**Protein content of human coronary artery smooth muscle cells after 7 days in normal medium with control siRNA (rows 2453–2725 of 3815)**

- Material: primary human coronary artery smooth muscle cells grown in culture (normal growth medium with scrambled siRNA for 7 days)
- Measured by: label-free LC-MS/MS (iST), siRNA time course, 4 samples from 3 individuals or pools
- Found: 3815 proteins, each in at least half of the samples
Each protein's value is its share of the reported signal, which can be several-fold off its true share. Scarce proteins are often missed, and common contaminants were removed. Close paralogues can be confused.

- DEPTOR DEP domain-containing mTOR-interacting protein — 9.8 ppm
- NF2 Neurofibromin 2 (Bilateral acoustic neuroma), isoform CRA_d — 9.8 ppm
- PIEZO1 Piezo-type mechanosensitive ion channel component 1 — 9.8 ppm
- TSR1 Pre-rRNA-processing protein TSR1 homolog — 9.7 ppm, found in 3 of 4
- RPA3 Replication protein A 14 kDa subunit — 9.7 ppm
- FAM50A Protein FAM50A — 9.7 ppm
- CNTNAP1 Contactin-associated protein 1 — 9.6 ppm
- STX6 Syntaxin-6 — 9.6 ppm
- TIMM13 Mitochondrial import inner membrane translocase subunit Tim13 — 9.6 ppm
- SH2D4A SH2 domain-containing protein 4A — 9.6 ppm
- MVD Diphosphomevalonate decarboxylase — 9.6 ppm
- WDR18 WD repeat-containing protein 18 — 9.6 ppm
- CISD2 CDGSH iron-sulfur domain-containing protein 2 — 9.6 ppm
- CD58 Lymphocyte function-associated antigen 3 — 9.6 ppm
- TNFRSF11B Tumor necrosis factor receptor superfamily member 11B — 9.6 ppm
- RIMOC1 RAB7A-interacting MON1-CCZ1 complex subunit 1 — 9.5 ppm
- SASH1 SASH1 protein — 9.5 ppm
- PPIH Peptidyl-prolyl cis-trans isomerase H — 9.5 ppm
- HRSP12 Heat-responsive protein 12, isoform CRA_a — 9.5 ppm
- TOP2B DNA topoisomerase 2-beta — 9.5 ppm
- SLC12A9 Solute carrier family 12 member 9 — 9.5 ppm
- CLASP1 CLIP-associating protein 1 — 9.5 ppm
- PNN Pinin — 9.5 ppm
- SCYL2 SCY1-like protein 2 — 9.5 ppm
- QSOX1 Sulfhydryl oxidase 1 — 9.4 ppm
- CDK5 Cyclin-dependent kinase 5 — 9.4 ppm
- NTPCR Cancer-related nucleoside-triphosphatase — 9.4 ppm
- B4DPY0 Glutathione peroxidase — 9.4 ppm, found in 3 of 4
- PRUNE2 Protein prune homolog 2 — 9.4 ppm
- B2R6X2 Beta-glucuronidase — 9.4 ppm
- TRIP6 Thyroid receptor-interacting protein 6 — 9.4 ppm
- NUDCD3 NudC domain-containing protein 3 — 9.4 ppm
- SHC1 SHC-transforming protein 1 — 9.3 ppm
- RHOB Rho-related GTP-binding protein RhoB — 9.3 ppm
- PTGES3L-AARSD1 PTGES3L-AARSD1 readthrough — 9.3 ppm
- HSPB8 Heat shock protein beta-8 — 9.3 ppm
- NDUFAB1 Acyl carrier protein, mitochondrial — 9.3 ppm
- TNC Tenascin — 9.3 ppm
- SON Protein SON — 9.2 ppm
- BROX BRO1 domain-containing protein BROX — 9.2 ppm
- SP100 Nuclear autoantigen Sp-100 — 9.2 ppm
- SCOC Short coiled-coil protein — 9.2 ppm
- ALDH1A3 Retinaldehyde dehydrogenase 3 — 9.2 ppm
- TFAM Mitochondrial transcription factor A — 9.2 ppm
- APPL1 DCC-interacting protein 13-alpha — 9.2 ppm
- RASAL2 Ras GTPase-activating protein nGAP — 9.2 ppm
- CRAT Carnitine O-acetyltransferase — 9.2 ppm
- B3KSH8 cDNA FLJ36241 fis, clone THYMU2001622, highly similar to Inositol polyphosphate 1-phosphatase — 9.2 ppm
- Q59ED5 Tetraspanin — 9.2 ppm
- TMX4 Thioredoxin-related transmembrane protein 4 — 9.1 ppm
- ARHGAP35 ARHGAP35 — 9.1 ppm
- ASCC3 Activating signal cointegrator 1 complex subunit 3 — 9.1 ppm
- SCFD2 Sec1 family domain-containing protein 2 — 9.1 ppm
- B3KT11 60S ribosomal export protein NMD3 — 9.1 ppm
- MMP2 Matrix metallopeptidase 2 (Gelatinase A, 72kDa gelatinase, 72kDa type IV collagenase), isoform CRA_a — 9.1 ppm
- B2R769 Aminopeptidase — 9.1 ppm
- MON2 Protein MON2 homolog — 9 ppm
- MAP2 Microtubule-associated protein — 9 ppm
- LNPEP Leucyl-cystinyl aminopeptidase — 9 ppm
- PRPSAP1 Phosphoribosyl pyrophosphate synthetase-associated protein 1, isoform CRA_a — 9 ppm
- EFR3A Protein EFR3 homolog A — 9 ppm
- NUP62 Nuclear pore glycoprotein p62 — 9 ppm
- MAP2K4 Dual specificity mitogen-activated protein kinase kinase 4 — 9 ppm
- DLGAP4 Disks large-associated protein 4 — 8.9 ppm
- B7Z6C9 Transmembrane 9 superfamily member — 8.9 ppm
- COG2 Component of oligomeric golgi complex 2, isoform CRA_a — 8.9 ppm
- A0A140VJL0 3-hydroxyisobutyryl-CoA hydrolase, mitochondrial — 8.9 ppm
- B3KVH4 Non-specific serine/threonine protein kinase — 8.9 ppm
- MGP Matrix Gla protein — 8.9 ppm
- PKD2 Polycystin-2 — 8.9 ppm
- DHRS4 Dehydrogenase/reductase SDR family member 4 — 8.9 ppm
- DHCR24 Delta(24)-sterol reductase — 8.8 ppm
- GSK3B Glycogen synthase kinase-3 beta — 8.8 ppm
- OGA Protein O-GlcNAcase — 8.8 ppm
- A8K134 cDNA FLJ75245, highly similar to Homo sapiens carbamoyl-phosphate synthetase 1, mitochondrial (CPS1), mRNA — 8.8 ppm
- CDC42BPA Serine/threonine-protein kinase MRCK alpha — 8.8 ppm
- SART3 Spliceosome associated factor 3, U4/U6 recycling protein — 8.8 ppm
- RNF213 E3 ubiquitin-protein ligase RNF213 — 8.8 ppm
- ACAD9 Complex I assembly factor ACAD9, mitochondrial — 8.8 ppm
- RAB9A Ras-related protein Rab-9A — 8.7 ppm
- TBC1D13 TBC1 domain family member 13 — 8.7 ppm
- A8KAN3 Non-specific serine/threonine protein kinase — 8.7 ppm, found in 3 of 4
- ERLIN1 Erlin-1 — 8.7 ppm
- POGLUT2 Protein O-glucosyltransferase 2 — 8.7 ppm
- HEATR5A HEAT repeat-containing protein 5A — 8.7 ppm
- GLA Alpha-galactosidase A — 8.7 ppm
- AVEN Cell death regulator Aven — 8.7 ppm
- TOR1A Torsin family 1, member A (Torsin A), isoform CRA_a — 8.7 ppm
- ATP2C1 Calcium-transporting ATPase — 8.6 ppm
- PGP Glycerol-3-phosphate phosphatase — 8.6 ppm
- DDR2 Discoidin domain-containing receptor 2 — 8.6 ppm
- POTEI POTE ankyrin domain family member I — 8.6 ppm, found in 3 of 4
- FTSJ3 pre-rRNA 2'-O-ribose RNA methyltransferase FTSJ3 — 8.6 ppm
- YTHDF2 YTH domain-containing family protein 2 — 8.6 ppm
- CALCOCO1 Calcium-binding and coiled-coil domain-containing protein 1 — 8.6 ppm
- CNRIP1 CB1 cannabinoid receptor-interacting protein 1 — 8.6 ppm
- NDUFB8 NADH dehydrogenase [ubiquinone] 1 beta subcomplex subunit 8, mitochondrial — 8.6 ppm
- FIP1L1 Pre-mRNA 3'-end-processing factor FIP1 — 8.6 ppm
- SLC30A1 Proton-coupled zinc antiporter SLC30A1 — 8.6 ppm
- ARMCX2 Armadillo repeat containing, X-linked 2, isoform CRA_a — 8.5 ppm
- B3KNJ3 cDNA FLJ14684 fis, clone NT2RP2004933, highly similar to Death-associated protein kinase 3 — 8.5 ppm
- TCAF1 TRPM8 channel-associated factor 1 — 8.5 ppm
- EPB41L3 Band 4.1-like protein 3 — 8.5 ppm
- SLC35F6 Solute carrier family 35 member F6 — 8.5 ppm
- PAXX Protein PAXX — 8.5 ppm
- FEN1 Flap endonuclease 1 — 8.4 ppm
- PTPN12 Tyrosine-protein phosphatase non-receptor type 12 — 8.4 ppm
- ARFGEF2 Brefeldin A-inhibited guanine nucleotide-exchange protein 2 — 8.4 ppm
- SIPA1L1 SIPA1L1 protein — 8.4 ppm, found in 3 of 4
- FAHD1 Oxaloacetate tautomerase FAHD1, mitochondrial — 8.4 ppm
- NOP2 28S rRNA (cytosine(4447)-C(5))-methyltransferase — 8.4 ppm
- PLAT Plasminogen activator — 8.4 ppm
- E5KN59 Peptidyl-prolyl cis-trans isomerase D — 8.4 ppm
- TAF15 TATA-binding protein-associated factor 2N — 8.4 ppm
- RRM2B Ribonucleoside-diphosphate reductase subunit M2 B — 8.4 ppm
- SQSTM1 Sequestosome-1 — 8.3 ppm
- CARM1 Histone-arginine methyltransferase CARM1 — 8.3 ppm
- APLP2 Amyloid beta precursor like protein 2 — 8.3 ppm
- UQCR10 Cytochrome b-c1 complex subunit 9 — 8.3 ppm
- ABHD10 Palmitoyl-protein thioesterase ABHD10, mitochondrial — 8.3 ppm
- NUP214 Nucleoporin 214kDa, isoform CRA_b — 8.3 ppm
- NHP2 H/ACA ribonucleoprotein complex subunit 2 — 8.3 ppm
- MRPS27 Mitochondrial ribosomal protein S27, isoform CRA_a — 8.3 ppm
- DCTN6 Dynactin subunit 6 — 8.3 ppm
- ZC3H15 Zinc finger CCCH domain-containing protein 15 — 8.3 ppm
- LACTB2 Endoribonuclease LACTB2 — 8.3 ppm
- CTTNBP2NL CTTNBP2 N-terminal-like protein — 8.2 ppm
- SGPL1 Sphingosine-1-phosphate lyase 1 — 8.2 ppm
- HYPK Huntingtin-interacting protein K — 8.2 ppm
- LUM Lumican — 8.2 ppm
- TRA2A Transformer-2 protein homolog alpha — 8.2 ppm
- PPP1R13L Protein phosphatase 1, regulatory (Inhibitor) subunit 13 like, isoform CRA_a — 8.2 ppm
- METTL7A Methyltransferase-like protein 7A — 8.2 ppm
- Q2TU64 T-complex protein 1 subunit gamma — 8.2 ppm
- RBPMS HCG2043421, isoform CRA_c — 8.2 ppm
- GTPBP4 GTP-binding protein 4 — 8.2 ppm
- DDX46 Probable ATP-dependent RNA helicase DDX46 — 8.1 ppm
- TOM1L2 TOM1-like protein 2 — 8.1 ppm
- B3KMZ0 cDNA FLJ12979 fis, clone NT2RP2006334, highly similar to WD repeat domain phosphoinositide-interacting protein 2 — 8.1 ppm, found in 3 of 4
- SF3B6 Splicing factor 3B subunit 6 — 8.1 ppm
- EFHD1 EF-hand domain-containing protein D1 — 8.1 ppm, found in 3 of 4
- B2RDV2 cDNA, FLJ96778, highly similar to Homo sapiens aminopeptidase-like 1 (NPEPL1), mRNA — 8.1 ppm
- GSTM4 Glutathione S-transferase Mu 4 — 8 ppm
- ERGIC3 Endoplasmic reticulum-Golgi intermediate compartment protein 3 — 8 ppm
- POLR2H DNA-directed RNA polymerases I, II, and III subunit RPABC3 — 8 ppm
- RAP1A Ras-related protein Rap-1A — 8 ppm
- CD99L2 CD99 antigen-like 2, isoform CRA_d — 7.9 ppm
- ARHGEF17 ARHGEF17 — 7.9 ppm
- NIPSNAP3A Protein NipSnap homolog 3A — 7.9 ppm
- PCYT2 Ethanolamine-phosphate cytidylyltransferase — 7.9 ppm
- FDXR NADPH:adrenodoxin oxidoreductase, mitochondrial — 7.9 ppm
- COX20 Cytochrome c oxidase assembly protein COX20, mitochondrial — 7.9 ppm
- HECTD3 E3 ubiquitin-protein ligase HECTD3 — 7.8 ppm
- B7Z992 cDNA FLJ53698, highly similar to Gelsolin — 7.8 ppm
- SNX5 SNX5 protein — 7.8 ppm
- PPM1F Protein phosphatase 1F — 7.8 ppm
- MSRB3 Methionine-R-sulfoxide reductase B3 — 7.8 ppm
- CCS Copper chaperone for superoxide dismutase — 7.8 ppm
- OPA1 Dynamin-like 120 kDa protein, mitochondrial — 7.8 ppm
- D7RF68 AGTRAP-BRAF fusion protein — 7.8 ppm
- RAP2B Ras-related protein Rap-2b — 7.8 ppm
- TRADD Tumor necrosis factor receptor type 1-associated DEATH domain protein — 7.8 ppm
- B4DZA5 Anoctamin — 7.7 ppm
- TSFM Elongation factor Ts, mitochondrial — 7.7 ppm
- FGL2 Fibroleukin — 7.7 ppm
- RABL3 Rab-like protein 3 — 7.7 ppm
- TOP1 Topoisomerase (DNA) I — 7.7 ppm
- B2RB57 cDNA, FLJ95321, highly similar to Homo sapiens ATG7 autophagy related 7 homolog (S. cerevisiae) (ATG7), mRNA — 7.7 ppm
- ATXN2 Ataxin-2 — 7.7 ppm
- B4DM85 Kinesin-like protein — 7.7 ppm
- HDGFRP3 Hepatoma-derived growth factor, related protein 3, isoform CRA_a — 7.7 ppm
- GCLC Glutamate--cysteine ligase catalytic subunit — 7.7 ppm
- UBL5 Testicular tissue protein Li 217 — 7.6 ppm
- RER1 Protein RER1 — 7.6 ppm
- TMEM126A Transmembrane protein 126A — 7.6 ppm
- FAM177A1 Protein FAM177A1 — 7.6 ppm
- DBT Lipoamide acyltransferase component of branched-chain alpha-keto acid dehydrogenase complex, mitochondrial — 7.6 ppm
- ALDH3A2 Aldehyde dehydrogenase family 3 member A2 — 7.6 ppm
- CPM Carboxypeptidase M — 7.6 ppm
- FAM126A Family with sequence similarity 126 member A isoform 3 — 7.6 ppm
- B4DZR0 cDNA FLJ55529, highly similar to Heat shock 70 kDa protein 4L — 7.5 ppm
- COMMD10 COMM domain-containing protein 10 — 7.5 ppm
- PCOLCE Procollagen C-endopeptidase enhancer — 7.5 ppm
- TRPV6 Transient receptor potential cation channel subfamily V member 6 — 7.5 ppm
- SNF8 Vacuolar-sorting protein SNF8 — 7.5 ppm
- GANAB Neutral alpha-glucosidase AB — 7.5 ppm
- RABGEF1 Rab5 GDP/GTP exchange factor — 7.5 ppm
- SDF2 SDF2 protein — 7.5 ppm
- MMGT1 ER membrane protein complex subunit 5 — 7.4 ppm
- CARD16 Caspase recruitment domain-containing protein 16 — 7.4 ppm
- B2RDP6 cDNA, FLJ96709, highly similar to Homo sapiens glutamate rich WD repeat protein GRWD (GRWD), mRNA — 7.4 ppm
- MRPS9 Small ribosomal subunit protein uS9m — 7.4 ppm
- DDX4 Probable ATP-dependent RNA helicase DDX4 — 7.4 ppm
- UQCRQ Cytochrome b-c1 complex subunit 8 — 7.4 ppm
- C19orf12 Protein C19orf12 — 7.4 ppm
- FYCO1 FYVE and coiled-coil domain-containing protein 1 — 7.3 ppm
- ALG2 Alpha-1,3/1,6-mannosyltransferase ALG2 — 7.3 ppm
- VPS16 Vacuolar protein sorting-associated protein 16 homolog — 7.3 ppm
- CLCC1 Chloride channel CLIC-like protein 1 — 7.3 ppm
- BLOC1S2 Biogenesis of lysosome-related organelles complex 1 subunit 2 — 7.3 ppm
- EXOC2 Exocyst complex component 2, isoform CRA_a — 7.2 ppm
- C10orf70 Chromosome 10 open reading frame 70, isoform CRA_b — 7.2 ppm
- MRPL19 Large ribosomal subunit protein bL19m — 7.2 ppm
- B2RDK5 cDNA, FLJ96655, highly similar to Homo sapiens stromal membrane-associated protein 1 (SMAP1), mRNA — 7.2 ppm
- MRPS31 Small ribosomal subunit protein mS31 — 7.2 ppm
- LSM12 Protein LSM12 homolog — 7.2 ppm
- DENND10 DENN domain-containing protein 10 — 7.2 ppm
- DNAJC11 DnaJ homolog subfamily C member 11 — 7.2 ppm
- TRMT112 Multifunctional methyltransferase subunit TRM112-like protein — 7.2 ppm
- B2R7E8 cDNA, FLJ93412, highly similar to Homo sapiens replication protein A2, 32kDa (RPA2), mRNA — 7.2 ppm
- PYGM Alpha-1,4 glucan phosphorylase — 7.2 ppm
- CLNS1A Methylosome subunit pICln — 7.1 ppm
- TTYH3 Protein tweety homolog 3 — 7.1 ppm
- B4DS41 cDNA FLJ55173, highly similar to Nuclear distribution protein nudE-like 1 — 7.1 ppm
- FXR2 RNA-binding protein FXR2 — 7.1 ppm
- UBE4A Ubiquitin conjugation factor E4 A — 7.1 ppm
- HDDC2 5'-deoxynucleotidase HDDC2 — 7.1 ppm
- CBFB Core-binding factor, beta subunit, isoform CRA_b — 7 ppm
- MAN2B2 Alpha-mannosidase — 7 ppm
- COL15A1 Collagen alpha-1(XV) chain — 7 ppm
- RPA1 Replication protein A 70 kDa DNA-binding subunit — 7 ppm
- BICD2 Protein bicaudal D homolog 2 — 7 ppm
- YARS2 Tyrosine--tRNA ligase, mitochondrial — 7 ppm
- DPY19L1 Probable C-mannosyltransferase DPY19L1 — 7 ppm
- PRPF40A Pre-mRNA-processing factor 40 homolog A — 7 ppm
- B2RDT8 cDNA, FLJ96764, highly similar to Homo sapiens sorting nexin 8 (SNX8), mRNA — 7 ppm
- NCS1 Neuronal calcium sensor 1 — 6.9 ppm
- VPS33B Vacuolar protein sorting 33-like protein B isoform 1 — 6.9 ppm
- FAM82C Family with sequence similarity 82, member C, isoform CRA_a — 6.9 ppm
- PREB Guanine nucleotide-exchange factor SEC12 — 6.9 ppm
- GATD1 Glutamine amidotransferase-like class 1 domain-containing protein 1 — 6.9 ppm
- PITHD1 PITH domain-containing protein 1 — 6.8 ppm
- TMEM263 Transmembrane protein 263 — 6.8 ppm
- MAGED1 Melanoma antigen family D, 1, isoform CRA_a — 6.8 ppm
- B4DEG7 cDNA FLJ59238, highly similar to SNW domain-containing protein 1 — 6.8 ppm
- DUT Deoxyuridine 5'-triphosphate nucleotidohydrolase, mitochondrial — 6.7 ppm
- SNAPIN SNARE-associated protein Snapin — 6.7 ppm
- MRPL47 Large ribosomal subunit protein uL29m — 6.7 ppm
- STK38 Serine/threonine-protein kinase 38 — 6.7 ppm
- B2RBF5 cDNA, FLJ95483, highly similar to Homo sapiens chitobiase, di-N-acetyl- (CTBS), mRNA — 6.7 ppm
- B2R5G4 cDNA, FLJ92465, highly similar to Homo sapiens LIM and senescent cell antigen-like domains 3 (LIMS3), mRNA — 6.7 ppm
- PIN4 Peptidyl-prolyl cis-trans isomerase NIMA-interacting 4 — 6.7 ppm
- DNAJA3 DnaJ homolog subfamily A member 3, mitochondrial — 6.7 ppm
- B3KM95 Phosphatidate cytidylyltransferase — 6.7 ppm
- SCUBE3 Signal peptide, CUB and EGF-like domain-containing protein 3 — 6.7 ppm
- HSPBP1 Hsp70-binding protein 1 — 6.7 ppm
- SLIT2 Slit homolog 2 protein — 6.6 ppm, found in 3 of 4
- TBL1XR1 F-box-like/WD repeat-containing protein TBL1XR1 — 6.6 ppm
- SHOC2 Leucine-rich repeat protein SHOC-2 — 6.6 ppm
- KGD4 Alpha-ketoglutarate dehydrogenase component 4 — 6.6 ppm
- KIAA0427 KIAA0427, isoform CRA_a — 6.6 ppm
- FRMD6 FERM domain-containing protein 6 — 6.6 ppm, found in 3 of 4
- PUM1 Pumilio homolog 1 (Drosophila), isoform CRA_c — 6.6 ppm
- Q96KB3 cDNA FLJ14389 fis, clone HEMBA1002876 — 6.6 ppm
- EML2 Echinoderm microtubule-associated protein-like 2 — 6.5 ppm
- DOCK5 DOCK5 — 6.5 ppm
- CRYZL1 Quinone oxidoreductase-like protein 1 — 6.5 ppm
- Q9BUM6 COL6A2 protein — 6.5 ppm
- RNF25 E3 ubiquitin-protein ligase RNF25 — 6.5 ppm
- ARHGEF1 Rho guanine nucleotide exchange factor 1 — 6.5 ppm
- RBFOX2 RNA binding protein fox-1 homolog 2 — 6.5 ppm
- A0A223PQH6 Host cell factor 1 — 6.5 ppm
- PTCD3 Small ribosomal subunit protein mS39 — 6.5 ppm
- BACE2 Beta-secretase 2 — 6.4 ppm
- NDUFS5 NADH dehydrogenase (Ubiquinone) Fe-S protein 5, 15kDa (NADH-coenzyme Q reductase) — 6.4 ppm
- JUP Junction plakoglobin, isoform CRA_a — 6.4 ppm
- A8KA30 Oxysterol-binding protein — 6.4 ppm
- DKFZp686E2459 RNA-binding protein 10 — 6.4 ppm
- B3KP90 cDNA FLJ31447 fis, clone NT2NE2000913, highly similar to Protein phosphatase 2C isoform beta — 6.4 ppm
- C1GALT1 Glycoprotein-N-acetylgalactosamine 3-beta-galactosyltransferase 1 — 6.4 ppm
- FADD FAS-associated death domain protein — 6.4 ppm
- VPS37B Vacuolar protein sorting-associated protein 37B — 6.4 ppm
- NTM cDNA FLJ57265, highly similar to Neurotrimin — 6.4 ppm